Title: PDE1C, Phosphodiesterase in Cavia porcellus [A0A286XVG5]

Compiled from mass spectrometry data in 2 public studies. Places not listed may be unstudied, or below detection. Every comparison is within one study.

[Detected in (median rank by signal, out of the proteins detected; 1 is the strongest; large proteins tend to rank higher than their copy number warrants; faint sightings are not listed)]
• retina [no. 1700 of 6600 (1 study)]
• choroid [no. 3100 of 6700 (1 study)]

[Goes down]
• left ventricle free wall of guinea pig hearts; aortic constriction plus isoproterenol heart failure vs sham control: 1.3-fold (n=4)